# Pyruvate dehydrogenase E1 component subunit alpha, testis-specific form, mitochondrial (PDHA2) in Homo sapiens [P29803]

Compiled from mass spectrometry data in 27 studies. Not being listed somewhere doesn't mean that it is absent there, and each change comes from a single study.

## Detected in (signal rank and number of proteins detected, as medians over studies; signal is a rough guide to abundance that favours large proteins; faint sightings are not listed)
- sperm  no. 270 of 2600 (9 studies, middle half 190 to 330)
- SEM cells  no. 1100 of 8100 (1 study)
- urinary bladder  no. 1100 of 4600 (1 study)
- aortic smooth muscle cells  no. 1300 of 5300 (1 study)
- melanoma  no. 1400 of 4800 (1 study)
- semen  no. 880 of 1800 (1 study)
- occipital cortex  no. 1300 of 3800 (1 study)
- parietal cortex  no. 1300 of 3700 (1 study)
- temporal lobe  no. 1400 of 3800 (1 study)
- perirhinal cortex  no. 2300 of 4900 (1 study)
- testis  no. 2700 of 5700 (1 study)
- neuroepithelial stem cells  no. 2100 of 3200 (1 study)
- hippocampus  no. 2500 of 4200 (1 study)
- pancreatic stroma  no. 3500 of 5300 (1 study)
- mobilized peripheral blood CD34+ cells  no. 5100 of 8300 (1 study)

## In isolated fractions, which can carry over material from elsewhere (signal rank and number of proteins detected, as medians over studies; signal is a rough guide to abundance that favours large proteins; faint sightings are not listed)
- HEK293T cells, mitochondria  no. 48 of 2700 (1 study)
- middle frontal gyrus, membranes  no. 320 of 1700 (1 study)
- MDA-MB-231 cells, mitochondria  no. 520 of 2100 (1 study)
- T47D cells, mitochondria  no. 590 of 2100 (1 study)
- angular gyrus, sarkosyl-insoluble fraction  no. 1600 of 7500 (1 study)

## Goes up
- human ASC/TERT1 adipose-derived mesenchymal stem cells carrying an empty vector; osteogenic induction for 14 days vs growth medium (day 0), mock control cells: 4.1x (n=3)
- human neocortex-derived neuroepithelial stem cell cultures; 120 days of differentiation vs undifferentiated stem cells: 2.3x (n=2)

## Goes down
- human UM-Chor1 chordoma cells expressing Cas9; TBXT-inhibiting DARPin D4 vs control DARPin E3_5, both with IGFBP3 knockout: 2.7x (n=3)

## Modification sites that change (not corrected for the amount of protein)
- S298 phosphorylation (P29803): human DLD-1 cells; 10% serum (10 min) vs untreated: 1.7x higher (n=4)